## FZD1 (Frizzled-1), Homo sapiens

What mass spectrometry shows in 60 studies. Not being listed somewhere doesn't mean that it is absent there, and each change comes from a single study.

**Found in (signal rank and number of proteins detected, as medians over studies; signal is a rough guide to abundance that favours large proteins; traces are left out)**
- Ewing sarcoma cells	no. 1600 of 7300 (1 study)
- DKFZ-BT66 cells	no. 1500 of 5700 (1 study)
- DKFZ-BT40 cells	no. 1800 of 5600 (1 study)
- cardiac organoids	no. 1700 of 3900 (1 study)
- iPSC-derived cardioids	no. 1900 of 4600 (1 study)
- urine	no. 1500 of 2400 (2 studies, 1200 to 1700)
- pancreatic tumor	no. 2900 of 7600 (1 study)
- HMC3 cells	no. 3600 of 8200 (1 study)
- A673 cells	no. 3400 of 6300 (1 study)
- Ewing sarcoma xenograft tumors (Homo sapiens with Mus musculus)	no. 3300 of 5600 (1 study)
- COR-L24 cells	no. 4300 of 8500 (1 study)
- bile duct	no. 3200 of 4600 (1 study)
- HFFF-TERT fibroblasts (Homo sapiens with human cytomegalovirus)	no. 4200 of 7300 (1 study)
- dermal fibroblasts	no. 3800 of 5900 (3 studies, 2400 to 4800)
- fibroblasts (Homo sapiens with Murine respirovirus)	no. 4300 of 7300 (1 study)
- NCI-H660 cells	no. 5000 of 9500 (1 study)
- fibroblasts	no. 4400 of 7300 (1 study)
- foreskin fibroblasts	no. 4500 of 7200 (1 study)
- cholangiocytes	no. 4700 of 7500 (1 study)
- prostate cancer organoids	no. 4700 of 7100 (1 study)
- ARPE-19 cells	no. 5600 of 8300 (1 study)
- SH-SY5Y cells	no. 6100 of 9400 (3 studies, 3900 to 6700)
- ovarian tumor	no. 6000 of 8900 (1 study)
- MDA-MB-231 cells	no. 6300 of 9300 (2 studies, 6000 to 6500)
- D283 Med cells	no. 6600 of 9600 (1 study)
- Merkel cell carcinoma xenograft tumor (Homo sapiens with Mus musculus)	no. 7000 of 11000 (1 study)

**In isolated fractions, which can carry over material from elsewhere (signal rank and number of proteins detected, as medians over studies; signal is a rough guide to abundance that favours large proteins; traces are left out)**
- HFFF-TERT fibroblasts, cell surface	no. 150 of 1900 (2 studies, 120 to 180)
- HaCaT cells, cell surface	no. 190 of 1100 (1 study)
- HF-TERT fibroblasts, cell surface (Homo sapiens with human cytomegalovirus)	no. 280 of 1700 (1 study)
- OVCAR-8 cells, cell surface	no. 370 of 1300 (1 study)
- T128 cells, cell surface	no. 720 of 2800 (1 study)
- plasma cells, cell surface	no. 960 of 3500 (1 study)

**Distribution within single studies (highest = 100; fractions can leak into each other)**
- bone cancer cell lines 100, biliary tract cancer cell lines 71, kidney cancer cell lines 63, upper aerodigestive tract cancer cell lines 61, down to stomach cancer cell lines 16
- HCC1187 cells 100, LCC2 cells 73, HCC70 cells 63, HCC1569 cells 61, down to HCC1954 cells 35
- REH cells cell surface 100, RS4;11 cells cell surface 69, BEL-1 cells cell surface 44, SEM cells cell surface 33, down to BV-173 cells cell surface 21
- COG-LL-394h cells 100, SUP-B15 cells 53, HPB-ALL cells 42, COG-LL-355h cells 38, down to ALL-SIL cells 11
- COR-L24 cells 100, KYSE-270 cells 6, TT cells 4

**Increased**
- osteogenic induction for 14 days vs growth medium (day 0), mock control cells [human ASC/TERT1 adipose-derived mesenchymal stem cells carrying an empty vector]: 2× (n=3)
- doxycycline-induced EWSR1-FLI1 knockdown vs untreated [human CHLA-10 Ewing sarcoma cells with doxycycline-inducible EWSR1-FLI1 shRNA]: 2.5× (n=3)
- doxycycline-induced EWSR1-ERG knockdown vs untreated [human CHLA-25 Ewing sarcoma cells with doxycycline-inducible EWSR1-ERG shRNA]: 1.8× (n=3)
- doxycycline-induced EWSR1-FLI1 knockdown vs untreated [human EW-22 Ewing sarcoma cells with doxycycline-inducible EWSR1-FLI1 shRNA]: 1.8× (n=3)
- gefitinib-resistant HCC827/GR vs parental HCC827 [human HCC827 lung adenocarcinoma cells]: quantified only in GR resistant (n=3)
- non-peripartum cardiomyopathy vs healthy donors [left ventricular myocardium of adult women]: 1.7× (n=4)
- 10 mM FAC vs untreated [human Huh7 hepatoma cells]: 1.5× (n=4)
- day 1 vs day 0 of neuronal differentiation [H9 human embryonic stem cells differentiating into induced neurons by NGN2 induction]: 1.4× (n=2)
- day 2 vs day 0 of neuronal differentiation [H9 human embryonic stem cells differentiating into induced neurons by NGN2 induction]: 2.7× (n=2)
- day 4 vs day 0 of neuronal differentiation [H9 human embryonic stem cells differentiating into induced neurons by NGN2 induction]: 4.3× (n=2)
- day 6 vs day 0 of neuronal differentiation [H9 human embryonic stem cells differentiating into induced neurons by NGN2 induction]: 6.4× (n=2); this study has 4 more such comparisons
- day 60 vs day 5 of maturation, wild type [human iPSC-derived cardiomyocytes]: 7.9× (n=3)
- pitavastatin (24 h) vs DMSO, in BRAF-inhibitor resistant cells [human K029A melanoma cells]: 1.5× (n=3)
- chronic BRAF-inhibitor resistant vs parental, both DMSO-treated [human K029A melanoma cells]: 1.7× (n=3)
- day 34 vs day 22 of differentiation [kidney organoids differentiated from human induced pluripotent stem cells]: 2.6× (n=3)
- hypoxia (1% O2, 24 h) vs normoxia (20% O2, 24 h) [primary proximal tubular epithelial cells cultured from human kidney]: 1.4× (n=3)
- abrocitinib 4 weeks vs before treatment, lesional skin [skin tape strips from adults with moderate-to-severe atopic dermatitis, abrocitinib arm]: 2.8× (n=11)

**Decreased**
- LPS (24 h) vs untreated [differentiated polarized monolayers of human ARPE-19 cells]: 1.4× (n=3)
- doxycycline-induced EWSR1-FLI1 knockdown vs untreated [human EW-1 Ewing sarcoma cells with doxycycline-inducible EWSR1-FLI1 shRNA]: 3.2× (n=3)
- vaccinia virus 18 h vs 18 h mock [human HFFF-TERT fibroblasts]: 1.3× (n=3)
- iPSC 201B7 vs parental dermal fibroblasts [human induced pluripotent stem cells 201B7 vs human dermal fibroblasts HDF1388 in culture]: quantified only in Fibroblasts (n=3)
- pitavastatin plus GGPP vs pitavastatin alone, in BRAF-inhibitor resistant cells [human K029A melanoma cells]: 1.5× (n=3)
- differentiation day 1 (24 h) vs proliferating myoblasts (day -1) [immortalized human KM155C25 skeletal muscle satellite cells]: 1.4× (n=3)
- differentiation day 2 (48 h) vs proliferating myoblasts (day -1) [immortalized human KM155C25 skeletal muscle satellite cells]: 1.3× (n=3)
- differentiation day 3 (72 h) vs proliferating myoblasts (day -1) [immortalized human KM155C25 skeletal muscle satellite cells]: 1.3× (n=3)
- large cell neuroendocrine carcinoma vs adenocarcinoma [early-stage non-small cell lung cancer tumours]: 1.3× (n=10)
- 25% cell-free amniotic fluid vs none, both with TGFb [human LX2 hepatic stellate cells]: 1.9× (n=3)
- 5 uM brequinar (7 days) vs DMSO [human PaTu-8902 pancreatic cancer cells]: 1.4× (n=3)
- olaparib plus abiraterone (24 h) vs untreated [patient-derived organoids from metastatic prostate cancer (line B110L)]: 1.9× (n=2)
- olaparib plus abiraterone vs olaparib alone (24 h) [patient-derived organoids from metastatic prostate cancer (line B110L)]: 1.9× (n=2)
- differentiation for 10 days vs undifferentiated, wild type [human SH-SY5Y neuroblastoma cells]: 1.8× (n=3)

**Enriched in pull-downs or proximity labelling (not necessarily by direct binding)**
- anti-PD-L1 proximity biotinylation pull-down vs IgG1 isotype control [streptavidin pull-downs of surface proximity-biotinylated proteins from human BLM melanoma cells]: 3.5× (n=3)
- GFP-TSPN6 pull-down vs GFP alone [anti-GFP pull-downs from human MCF-7 cells overexpressing GFP-tagged proteins vs anti-GFP pull-downs from human MCF-7 cells overexpressing GFP]: quantified only in GFP-TSPN6 (n=4)

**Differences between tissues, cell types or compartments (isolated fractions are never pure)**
- density fraction 7 (mitochondria-enriched EVs) vs fraction 4 (endo-lysosomal-enriched EVs) [extracellular vesicles isolated by density gradient from postmortem brain tissue of individuals with Alzheimer's disease]: 1.9× lower (n=8)
- density fraction 8 vs fraction 1 [extracellular vesicles isolated by density gradient from postmortem brain tissue of individuals with Alzheimer's disease]: 4.9× lower (n=5)
- RS4;11 B-ALL cells vs EBV B lymphoblastoid cells [Homo sapiens cell surface]: quantified only in RS4;11 (n=3)